Title: Bordetella pertussis corC, Magnesium and cobalt efflux protein CorC

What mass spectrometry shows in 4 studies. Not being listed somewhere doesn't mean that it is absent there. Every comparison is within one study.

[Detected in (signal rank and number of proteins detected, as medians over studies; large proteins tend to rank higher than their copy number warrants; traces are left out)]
cultured cells  no. 580 of 1500 (4 studies, 430 to 780)

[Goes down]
Bordetella pertussis Tohama I cultured in Steiner-Scholte medium; hfq deletion vs wild type, both in iron-depleted medium: 2.7-fold (n=4)
Bordetella pertussis Tohama I cultured in Steiner-Scholte medium; iron-depleted vs iron-replete medium, hfq mutant: 2.2-fold (n=4)
Bordetella pertussis Tohama I bacterial cells grown in Stainer-Scholte medium; JN1 rplN 5'-UTR mutant vs wild type: 2.2-fold (n=3)